TG 17:1_18:1_20:2

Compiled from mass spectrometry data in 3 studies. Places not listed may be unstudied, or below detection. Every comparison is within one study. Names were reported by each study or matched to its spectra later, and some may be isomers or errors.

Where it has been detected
Angus cells (Canis lupus familiaris); 1 study
C2 cells (Canis lupus familiaris); 1 study
CML6M cells (Canis lupus familiaris); 1 study
CMT12 cells (Canis lupus familiaris); 1 study
CMT27 cells (Canis lupus familiaris); 1 study
D17 cells (Canis lupus familiaris); 1 study
Den-HSA cells (Canis lupus familiaris); 1 study
Jones cells (Canis lupus familiaris); 1 study
Moresco cells (Canis lupus familiaris); 1 study
OSA8 cells (Canis lupus familiaris); 1 study
Yamane cells (Canis lupus familiaris); 1 study
inguinal adipose tissue (Mus musculus); 1 study
perigonadal adipose tissue (Mus musculus); 1 study
liver (Mus musculus); 1 study
liver tumor (Mus musculus); 1 study